## NDUFC2 – NADH dehydrogenase [ubiquinone] 1 subunit C2, Macaca fascicularis

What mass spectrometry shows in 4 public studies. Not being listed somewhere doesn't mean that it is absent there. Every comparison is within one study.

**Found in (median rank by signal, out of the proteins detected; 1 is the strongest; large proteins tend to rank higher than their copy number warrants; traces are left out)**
sperm | no. 440 of 1500 (1 study)
cerebral cortex | no. 980 of 5300 (1 study)
spinal cord | no. 1200 of 5200 (1 study)
liver | no. 2200 of 4300 (1 study)

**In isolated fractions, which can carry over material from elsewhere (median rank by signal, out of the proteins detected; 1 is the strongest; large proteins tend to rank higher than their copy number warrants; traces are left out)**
cerebral cortex, synaptosomes | no. 1100 of 7900 (1 study)